# Homo sapiens ST8SIA1 Alpha-N-acetylneuraminide alpha-2,8-sialyltransferase

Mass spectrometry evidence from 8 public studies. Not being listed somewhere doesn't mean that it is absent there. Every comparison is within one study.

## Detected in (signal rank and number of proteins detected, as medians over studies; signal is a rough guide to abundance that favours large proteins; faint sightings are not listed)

* iPSC-derived dopaminergic neurons — rank 4200 of 8800 (1 study)
* iPSC-derived neurons — rank 4300 of 7500 (2 studies, 3800 to 4800)
* induced neurons — rank 4700 of 7600 (1 study)
* SK-MEL-28 cells — rank 7300 of 11000 (1 study)

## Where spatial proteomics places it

* Golgi apparatus — iNeurons

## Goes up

* 10-week cortical organoids differentiated from human induced pluripotent stem cells vs human induced pluripotent stem cells (UCLiOO017-A-1 line); cortical organoids (BrainPhys medium) vs undifferentiated iPSCs: quantified only in BrainPhys organoid (n=3)
* human iPSC-derived cells carrying doxycycline-inducible NGN2, cultured feeder-free; day 7 of neuronal induction vs undifferentiated iPSCs: quantified only in Day 7 neurons (n=3)
* human iPSC-derived cells carrying doxycycline-inducible NGN2, cultured feeder-free; day 14 of neuronal induction vs undifferentiated iPSCs: quantified only in Day 14 neurons (n=3)
* human KOLF2.1J iPSCs differentiated into neurons in culture; day 10 of neuronal differentiation vs undifferentiated iPSCs: quantified only in day 10 (n=5)
* human KOLF2.1J iPSCs differentiated into neurons in culture; day 14 of neuronal differentiation vs undifferentiated iPSCs: quantified only in day 14 (n=5)
* human KOLF2.1J iPSCs differentiated into neurons in culture; day 21 of neuronal differentiation vs undifferentiated iPSCs: quantified only in day 21 (n=5)
* human KOLF2.1J iPSCs differentiated into neurons in culture; day 28 of neuronal differentiation vs undifferentiated iPSCs: quantified only in day 28 (n=5)